Serum polar metabolites in women with anorexia nervosa compared with healthy women

Serum from women with anorexia nervosa and from healthy women was analysed for a targeted panel of polar metabolites by gas chromatography–mass spectrometry with calibration curves. Anorexia nervosa is an eating disorder marked by severe restriction of food intake and low body weight. The study set out to test whether a disrupted gut microbiota, acting partly through metabolites circulating in blood, contributes to the disease.

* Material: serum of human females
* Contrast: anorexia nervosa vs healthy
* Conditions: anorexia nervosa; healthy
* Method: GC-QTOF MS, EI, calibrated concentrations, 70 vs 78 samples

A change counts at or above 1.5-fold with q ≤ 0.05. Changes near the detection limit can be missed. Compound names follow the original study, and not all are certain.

Of 27 compounds compared, 2 were higher and none lower in “anorexia nervosa” than in “healthy”.

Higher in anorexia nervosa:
compound,fold change,consistent replicates,q
3-Hydroxybutyric acid,2.5-fold,52/70,3e-05
2-Hydroxybutyric acid,1.8-fold,64/70,6e-07

3-Hydroxybutyric acid is a ketone body that the liver makes from fatty acids during prolonged fasting, so a rise fits the chronic energy deficit of the disease. 2-Hydroxybutyric acid also rises with fasting and increased fat oxidation.